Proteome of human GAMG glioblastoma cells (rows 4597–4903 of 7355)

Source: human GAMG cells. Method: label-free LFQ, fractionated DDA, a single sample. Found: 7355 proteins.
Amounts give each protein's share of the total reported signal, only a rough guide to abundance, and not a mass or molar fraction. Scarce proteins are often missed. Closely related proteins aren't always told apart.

| symbol | description | amount (ppm) |
| --- | --- | --- |
| ACSS1 | Acetyl-coenzyme A synthetase 2-like, mitochondrial | 11 |
| TAGLN | Transgelin | 11 |
| LDLRAP1 | Low density lipoprotein receptor adapter protein 1 | 11 |
| LPIN1 | Phosphatidate phosphatase LPIN1 | 11 |
| TMLHE | Trimethyllysine dioxygenase, mitochondrial | 11 |
| CHKA | Choline kinase alpha | 11 |
| ZFAND1 | AN1-type zinc finger protein 1 | 11 |
| IQSEC2 | IQ motif and SEC7 domain-containing protein 2 | 11 |
| RBMX2 | RNA-binding motif protein, X-linked 2 | 11 |
| LRRC7 | Leucine-rich repeat-containing protein 7 | 11 |
| TMED8 | Protein TMED8 | 11 |
| KMT2D | Histone-lysine N-methyltransferase 2D | 11 |
| PLXND1 | Plexin-D1 | 11 |
| CNPY4 | Protein canopy homolog 4 | 11 |
| CNOT10 | CCR4-NOT transcription complex subunit 10 | 11 |
| C5orf24 | UPF0461 protein C5orf24 | 11 |
| WDR13 | WDR13 | 11 |
| MB21D2 | Nucleotidyltransferase MB21D2 | 11 |
| MRFAP1 | MORF4 family-associated protein 1 | 11 |
| TUT7 | Terminal uridylyltransferase 7 | 11 |
| USP22 | Ubiquitin carboxyl-terminal hydrolase 22 | 11 |
| CBLL1 | E3 ubiquitin-protein ligase Hakai | 11 |
| INTS9 | Integrator complex subunit 9 | 11 |
| NFATC2IP | NFATC2-interacting protein | 11 |
| VMA22 | Vacuolar ATPase assembly protein VMA22 | 11 |
| TMEM87B | Transmembrane protein 87B | 11 |
| BICD1 | Protein bicaudal D homolog 1 | 11 |
| MLST8 | Target of rapamycin complex subunit LST8 | 11 |
| STBD1 | Starch-binding domain-containing protein 1 | 11 |
| GCDH | Glutaryl-CoA dehydrogenase, mitochondrial | 11 |
| CD68 | Macrosialin | 11 |
| NRM | Nurim | 11 |
| TCP11L1 | T-complex protein 11-like protein 1 | 11 |
| LRP1 | Prolow-density lipoprotein receptor-related protein 1 | 11 |
| PHKB | Phosphorylase b kinase regulatory subunit beta | 11 |
| GK/GK3 | Glycerol kinase | 11 |
| GPATCH11 | G patch domain-containing protein 11 | 11 |
| PHF14 | PHD finger protein 14 | 11 |
| TIMM21 | Mitochondrial import inner membrane translocase subunit Tim21 | 11 |
| ZNF451 | E3 SUMO-protein ligase ZNF451 | 11 |
| STX2 | Syntaxin-2 | 11 |
| GPAT4 | Glycerol-3-phosphate acyltransferase 4 | 11 |
| KIF1C | Kinesin-like protein KIF1C | 11 |
| CENPE | Centromere-associated protein E | 11 |
| NDUFS8 | NADH dehydrogenase [ubiquinone] iron-sulfur protein 8, mitochondrial | 11 |
| PVR | Poliovirus receptor | 11 |
| POLR2I | DNA-directed RNA polymerase II subunit RPB9 | 11 |
| FTSJ1 | tRNA (cytidine(32)/guanosine(34)-2'-O)-methyltransferase | 11 |
| AFF4 | AF4/FMR2 family member 4 | 11 |
| MED24 | Mediator of RNA polymerase II transcription subunit 24 | 11 |
| MPHOSPH6 | M-phase phosphoprotein 6 | 11 |
| RP9 | Retinitis pigmentosa 9 protein | 11 |
| WDR54 | WD repeat-containing protein 54 | 11 |
| MRPL21 | Large ribosomal subunit protein bL21m | 11 |
| CTIF | CBP80/20-dependent translation initiation factor | 11 |
| GLCE | D-glucuronyl C5-epimerase | 11 |
| ELFN2 | Protein phosphatase 1 regulatory subunit 29 | 11 |
| MRPL30 | Large ribosomal subunit protein uL30m | 10 |
| DNASE2 | Deoxyribonuclease-2-alpha | 10 |
| ZNF800 | Zinc finger protein 800 | 10 |
| RBM7 | RNA-binding protein 7 | 10 |
| COMMD2 | COMM domain-containing protein 2 | 10 |
| TRMU | Mitochondrial tRNA-specific 2-thiouridylase 1 | 10 |
| CLMN | Calmin | 10 |
| C12orf57 | Protein C10 | 10 |
| NOL3 | Nucleolar protein 3 | 10 |
| GOSR2 | Golgi SNAP receptor complex member 2 | 10 |
| FAT1 | Protocadherin Fat 1 | 10 |
| UNC13D | Protein unc-13 homolog D | 10 |
| SPRYD4 | SPRY domain-containing protein 4 | 10 |
| MYEF2 | Myelin expression factor 2 | 10 |
| STIM2 | Stromal interaction molecule 2 | 10 |
| CLN6 | Ceroid-lipofuscinosis neuronal protein 6 | 10 |
| AHDC1 | Transcription factor Gibbin | 10 |
| TAF9 | Transcription initiation factor TFIID subunit 9 | 10 |
| NOGOC | Reticulon | 10 |
| COG6 | Conserved oligomeric Golgi complex subunit 6 | 10 |
| ADGRG1 | Adhesion G-protein coupled receptor G1 | 10 |
| FRMD6 | FERM domain-containing protein 6 | 10 |
| DIP2A | Disco-interacting protein 2 homolog A | 10 |
| ADI1 | Acireductone dioxygenase | 10 |
| LAGE3 | EKC/KEOPS complex subunit LAGE3 | 10 |
| KIAA1143 | Uncharacterized protein KIAA1143 | 10 |
| JAGN1 | Protein jagunal homolog 1 | 10 |
| KAT2A | Histone acetyltransferase KAT2A | 10 |
| GTF2H1 | General transcription factor IIH subunit 1 | 10 |
| PRPF18 | Pre-mRNA-splicing factor 18 | 10 |
| LENG1 | Leukocyte receptor cluster member 1 | 10 |
| NSL1 | Kinetochore-associated protein NSL1 homolog | 10 |
| CD58 | Lymphocyte function-associated antigen 3 | 10 |
| CEP85 | Centrosomal protein of 85 kDa | 10 |
| ABLIM3 | Actin-binding LIM protein 3 | 10 |
| ABCC4 | ATP-binding cassette sub-family C member 4 | 10 |
| SLC25A17 | Peroxisomal membrane protein PMP34 | 10 |
| PHKG2 | Phosphorylase b kinase gamma catalytic chain, liver/testis isoform | 10 |
| PPOX | Protoporphyrinogen oxidase | 10 |
| CDA | Cytidine deaminase | 10 |
| PARP10 | Poly [ADP-ribose] polymerase | 10 |
| ARB2A | Cotranscriptional regulator ARB2A | 10 |
| UBE2L6 | Ubiquitin/ISG15-conjugating enzyme E2 L6 | 10 |
| LAMA1 | Laminin subunit alpha-1 | 10 |
| ASCC1 | Activating signal cointegrator 1 complex subunit 1 | 10 |
| ABT1 | Activator of basal transcription 1 | 10 |
| RWDD4 | RWD domain-containing protein 4 | 10 |
| MTMR14 | Phosphatidylinositol-3,5-bisphosphate 3-phosphatase MTMR14 | 10 |
| ZNF687 | Zinc finger protein 687 | 10 |
| PSEN1 | Presenilin-1 | 10 |
| RNF126 | E3 ubiquitin-protein ligase RNF126 | 10 |
| CCNA2 | Cyclin-A2 | 10 |
| TRAF6 | TNF receptor-associated factor 6 | 10 |
| TMEM65 | Transmembrane protein 65 | 10 |
| C1orf52 | UPF0690 protein C1orf52 | 10 |
| GFM2 | Ribosome-releasing factor 2, mitochondrial | 10 |
| CDC26 | Anaphase-promoting complex subunit CDC26 | 10 |
| TSEN2 | tRNA-splicing endonuclease subunit Sen2 | 10 |
| BUB1 | Mitotic checkpoint serine/threonine-protein kinase BUB1 | 10 |
| PDLIM2 | PDZ and LIM domain protein 2 | 10 |
| FADS3 | Fatty acid desaturase 3 | 10 |
| ATP6V0A2 | V-type proton ATPase 116 kDa subunit a 2 | 10 |
| HIF1AN | Hypoxia-inducible factor 1-alpha inhibitor | 10 |
| WDR73 | Integrator complex assembly factor WDR73 | 10 |
| FHL3 | Four and a half LIM domains protein 3 | 10 |
| CROT | Peroxisomal carnitine O-octanoyltransferase | 9.9 |
| ERF | ETS domain-containing transcription factor ERF | 9.9 |
| MAFK | Transcription factor MafK | 9.9 |
| CPNE2 | Copine-2 | 9.9 |
| BRD7 | Bromodomain-containing protein 7 | 9.9 |
| OSBPL10 | Oxysterol-binding protein-related protein 10 | 9.9 |
| GALK2 | N-acetylgalactosamine kinase | 9.9 |
| CDK5RAP2 | CDK5 regulatory subunit-associated protein 2 | 9.9 |
| KIF13A | Kinesin-like protein KIF13A | 9.9 |
| SNX21 | Sorting nexin-21 | 9.9 |
| AGPAT3 | 1-acyl-sn-glycerol-3-phosphate acyltransferase gamma | 9.9 |
| ACSF3 | Malonate--CoA ligase ACSF3, mitochondrial | 9.9 |
| XXYLT1 | Xyloside xylosyltransferase 1 | 9.9 |
| POLRMT | DNA-directed RNA polymerase, mitochondrial | 9.9 |
| DHX33 | ATP-dependent RNA helicase DHX33 | 9.9 |
| RRP36 | Ribosomal RNA processing protein 36 homolog | 9.9 |
| RBM45 | RNA-binding protein 45 | 9.9 |
| ATP11C | Phospholipid-transporting ATPase IG | 9.9 |
| CLK3 | Dual specificity protein kinase CLK3 | 9.9 |
| CNN1 | Calponin-1 | 9.8 |
| ABCB10 | ATP-binding cassette sub-family B member 10, mitochondrial | 9.8 |
| ST7 | Suppressor of tumorigenicity 7 protein | 9.8 |
| PTCD1 | Pentatricopeptide repeat-containing protein 1, mitochondrial | 9.8 |
| G6PC3 | Glucose-6-phosphatase 3 | 9.8 |
| CNTNAP5 | Contactin-associated protein-like 5 | 9.8 |
| FHIP2A | FHF complex subunit HOOK interacting protein 2A | 9.8 |
| TANC2 | Protein TANC2 | 9.8 |
| CASKIN2 | Caskin-2 | 9.8 |
| LHFPL2 | LHFPL tetraspan subfamily member 2 protein | 9.8 |
| DDR2 | Discoidin domain-containing receptor 2 | 9.8 |
| SLC44A1 | Choline transporter-like protein 1 | 9.8 |
| DNAAF4 | Dynein axonemal assembly factor 4 | 9.8 |
| MAIP1 | m-AAA protease-interacting protein 1, mitochondrial | 9.7 |
| COQ7 | NADPH-dependent 3-demethoxyubiquinone 3-hydroxylase, mitochondrial | 9.7 |
| ARL8A | ADP-ribosylation factor-like protein 8A | 9.7 |
| MPDU1 | Mannose-P-dolichol utilization defect 1 protein | 9.7 |
| SLFN5 | Schlafen family member 5 | 9.7 |
| TMED3 | Transmembrane emp24 domain-containing protein 3 | 9.7 |
| SIRPA/SIRPB1 | Tyrosine-protein phosphatase non-receptor type substrate 1 | 9.7 |
| CNOT4 |  | 9.7 |
| GTF2H3 | General transcription factor IIH subunit 3 | 9.7 |
| AP4E1 | AP-4 complex subunit epsilon-1 | 9.7 |
| PDE4DIP | Myomegalin | 9.7 |
| TBC1D25 | TBC1 domain family member 25 | 9.7 |
| UGCG | Ceramide glucosyltransferase | 9.7 |
| DPYSL4 | Dihydropyrimidinase-related protein 4 | 9.6 |
| ASB6 | Ankyrin repeat and SOCS box protein 6 | 9.6 |
| FBXO38 | F-box only protein 38 | 9.6 |
| CEP76 | Centrosomal protein of 76 kDa | 9.6 |
| OTUB2 | Ubiquitin thioesterase OTUB2 | 9.6 |
| C2orf49 | Ashwin | 9.6 |
| TMUB2 | Transmembrane and ubiquitin-like domain-containing protein 2 | 9.6 |
| TPRKB | EKC/KEOPS complex subunit TPRKB | 9.6 |
| DEGS1 | Sphingolipid delta(4)-desaturase DES1 | 9.6 |
| PLD1 | Phospholipase D1 | 9.6 |
| RSL24D1 | Probable ribosome biogenesis protein RLP24 | 9.6 |
| PDZD8 | PDZ domain-containing protein 8 | 9.6 |
| CRYL1 | Lambda-crystallin homolog | 9.6 |
| NCAPH2 | Condensin-2 complex subunit H2 | 9.6 |
| GOLT1B | Vesicle transport protein GOT1B | 9.6 |
| CHMP1B | Charged multivesicular body protein 1b | 9.6 |
| MON1B | Vacuolar fusion protein MON1 homolog B | 9.6 |
| ZBTB8OS | Protein archease | 9.6 |
| LARP6 | La-related protein 6 | 9.5 |
| DMAC1 | Distal membrane-arm assembly complex protein 1 | 9.5 |
| SMURF2 | E3 ubiquitin-protein ligase SMURF2 | 9.5 |
| SNIP1 | Smad nuclear-interacting protein 1 | 9.5 |
| TADA3 | Transcriptional adapter 3 | 9.5 |
| PCLAF | PCNA-associated factor | 9.5 |
| WDR81 | WD repeat-containing protein 81 | 9.5 |
| DAXX | Death domain-associated protein 6 | 9.5 |
| AGRN | Agrin | 9.5 |
| MTFR1L | Mitochondrial fission regulator 1-like | 9.5 |
| VEZF1 | Vascular endothelial zinc finger 1 | 9.5 |
| CASC3 | Protein CASC3 | 9.5 |
| ATAT1 | Alpha-tubulin N-acetyltransferase 1 | 9.5 |
| LYN | Non-specific protein-tyrosine kinase | 9.5 |
| COL18A1 | Collagen alpha-1(XVIII) chain | 9.5 |
| MT2A | Metallothionein-2 | 9.5 |
| GOLPH3L | Golgi phosphoprotein 3-like | 9.5 |
| TMEM167A | Protein kish-A | 9.5 |
| METTL5 | rRNA N(6)-adenosine-methyltransferase METTL5 | 9.5 |
| CXXC1 | CXXC-type zinc finger protein 1 | 9.5 |
| GRK6 | G protein-coupled receptor kinase 6 | 9.4 |
| COIL | Coilin | 9.4 |
| PTAR1 | Protein prenyltransferase alpha subunit repeat-containing protein 1 | 9.4 |
| RALBP1 | RalA-binding protein 1 | 9.4 |
| RAP1GAP | Rap1 GTPase-activating protein 1 | 9.4 |
| CSNK1D | Casein kinase I isoform delta | 9.4 |
| NADSYN1 | Glutamine-dependent NAD(+) synthetase | 9.4 |
| EVI5 | Ecotropic viral integration site 5 protein homolog | 9.4 |
| POLQ | DNA polymerase theta | 9.4 |
| PPP3CB | Serine/threonine-protein phosphatase 2B catalytic subunit beta isoform | 9.4 |
| FNDC3A | Fibronectin type-III domain-containing protein 3A | 9.4 |
| CDK5RAP1 | Mitochondrial tRNA methylthiotransferase CDK5RAP1 | 9.4 |
| RFT1 | Man(5)GlcNAc(2)-PP-dolichol translocation protein RFT1 | 9.4 |
| MOCS3 | Adenylyltransferase and sulfurtransferase MOCS3 | 9.4 |
| IPO13 | Importin-13 | 9.4 |
| C8orf33 | UPF0488 protein C8orf33 | 9.3 |
| NEMP1 | Nuclear envelope integral membrane protein 1 | 9.3 |
| IFRD2 | Interferon-related developmental regulator 2 | 9.3 |
| FIGNL1 | Fidgetin-like protein 1 | 9.3 |
| SARS2 | Serine--tRNA ligase, mitochondrial | 9.3 |
| ARSL | Arylsulfatase L | 9.3 |
| MEN1 | Menin | 9.3 |
| TMEM59 | Transmembrane protein 59 | 9.3 |
| ZNF428 | Zinc finger protein 428 | 9.3 |
| WWTR1 | WW domain-containing transcription regulator protein 1 | 9.3 |
| BET1L | BET1-like protein | 9.3 |
| OCC1 | Overexpressed in colon carcinoma 1 protein | 9.3 |
| GAA | Lysosomal alpha-glucosidase | 9.2 |
| C15orf38-AP3S2 | Arpin | 9.2 |
| CHAC2 | Glutathione-specific gamma-glutamylcyclotransferase 2 | 9.2 |
| BUD13 | BUD13 homolog | 9.2 |
| SIN3B | Paired amphipathic helix protein Sin3b | 9.2 |
| RALY | RNA-binding protein Raly | 9.2 |
| SELENOS | Selenoprotein S | 9.2 |
| MRPL34 | Large ribosomal subunit protein bL34m | 9.2 |
| MBNL2 | Muscleblind-like protein 2 | 9.2 |
| ARHGEF17 | Rho guanine nucleotide exchange factor 17 | 9.2 |
| MAN1A2 | Mannosyl-oligosaccharide 1,2-alpha-mannosidase IB | 9.2 |
| C19orf47 | Uncharacterized protein C19orf47 | 9.1 |
| KATNA1 | Katanin p60 ATPase-containing subunit A1 | 9.1 |
| CDH13 | Cadherin-13 | 9.1 |
| RNF25 | E3 ubiquitin-protein ligase RNF25 | 9.1 |
| NBR1 | Next to BRCA1 gene 1 protein | 9.1 |
| TEX30 | Testis-expressed protein 30 | 9.1 |
| GGPS1 | Geranylgeranyl pyrophosphate synthase | 9.1 |
| NCK2 | Cytoplasmic protein NCK2 | 9.1 |
| RBMXL1 | RNA binding motif protein, X-linked-like-1 | 9.1 |
| TRIM5 | Tripartite motif-containing protein 5 | 9.1 |
| FLYWCH1 | FLYWCH-type zinc finger-containing protein 1 | 9.1 |
| TRIT1 | tRNA dimethylallyltransferase | 9.1 |
| GNPAT | Dihydroxyacetone phosphate acyltransferase | 9.1 |
| PTS | 6-pyruvoyl tetrahydrobiopterin synthase | 9.1 |
| TNFRSF1A | Tumor necrosis factor receptor superfamily member 1A | 9.1 |
| WAC | WW domain-containing adapter protein with coiled-coil | 9 |
| VMA21 | Vacuolar ATPase assembly integral membrane protein VMA21 | 9 |
| HSPA12A | Heat shock 70 kDa protein 12A | 9 |
| CDC25C | M-phase inducer phosphatase 3 | 9 |
| ATAD5 | ATPase family AAA domain-containing protein 5 | 9 |
| NIPSNAP3A | Protein NipSnap homolog 3A | 9 |
| GSTT2B/GSTT2 | Glutathione S-transferase theta-2B | 9 |
| B4GALT1 | Beta-1,4-galactosyltransferase 1 | 9 |
| RABGAP1L | Rab GTPase-activating protein 1-like | 9 |
| DYNLT1 | Dynein light chain Tctex-type 1 | 9 |
| PPP2R5A | Serine/threonine-protein phosphatase 2A 56 kDa regulatory subunit alpha isoform | 9 |
| COA4 | Cytochrome c oxidase assembly factor 4 homolog, mitochondrial | 8.9 |
| YIPF4 | Protein YIPF4 | 8.9 |
| RPRD1A | Regulation of nuclear pre-mRNA domain-containing protein 1A | 8.9 |
| HAUS3 | HAUS augmin-like complex subunit 3 | 8.9 |
| AP1S2 | AP-1 complex subunit sigma-2 | 8.9 |
| ERCC1 | DNA excision repair protein ERCC-1 | 8.9 |
| TMEM63B | Mechanosensitive cation channel TMEM63B | 8.9 |
| NRP1 | Neuropilin-1 | 8.9 |
| WDR26 | WD repeat-containing protein 26 | 8.9 |
| MRPL2 | Large ribosomal subunit protein uL2m | 8.9 |
| UBAC2 | Ubiquitin-associated domain-containing protein 2 | 8.9 |
| KATNAL1 | Katanin p60 ATPase-containing subunit A-like 1 | 8.9 |
| DCLK2 | Serine/threonine-protein kinase DCLK2 | 8.9 |
| NUDT4 | Diphosphoinositol polyphosphate phosphohydrolase 2 | 8.9 |
| DDX28 | Probable ATP-dependent RNA helicase DDX28 | 8.8 |
| RABL3 | Rab-like protein 3 | 8.8 |
| PNKD | Probable thioesterase PNKD | 8.8 |
| IGSF3 | Immunoglobulin superfamily member 3 | 8.8 |
| WWP2 | NEDD4-like E3 ubiquitin-protein ligase WWP2 | 8.8 |
| SCML2 | Sex comb on midleg-like protein 2 | 8.8 |
| BOLA3 | BolA-like protein 3 | 8.8 |
| C2CD2 | C2 domain-containing protein 2 | 8.8 |
| KIN | DNA/RNA-binding protein KIN17 | 8.7 |
| RPP25L | Ribonuclease P protein subunit p25-like protein | 8.7 |
| RGPD3 | RanBP2-like and GRIP domain-containing protein 3 | 8.7 |
| GNB1L | Guanine nucleotide-binding protein subunit beta-like protein 1 | 8.7 |
| MEST | Mesoderm-specific transcript homolog protein | 8.7 |
| UNC93B1 | Protein unc-93 homolog B1 | 8.7 |
| MRPL54 | Large ribosomal subunit protein mL54 | 8.7 |
| MRM3 | rRNA methyltransferase 3, mitochondrial | 8.7 |
| IRS1 | Insulin receptor substrate 1 | 8.7 |
| SCAP | Sterol regulatory element-binding protein cleavage-activating protein | 8.7 |
| ELP4 | Elongator complex protein 4 | 8.7 |
| ARL4C | ADP-ribosylation factor-like protein 4C | 8.7 |
| CD55 | Complement decay-accelerating factor | 8.7 |
| MRPS18C | Small ribosomal subunit protein bS18m | 8.7 |
| TRIM4 | E3 ubiquitin-protein ligase TRIM4 | 8.7 |
| SCAMP4 | Secretory carrier-associated membrane protein 4 | 8.6 |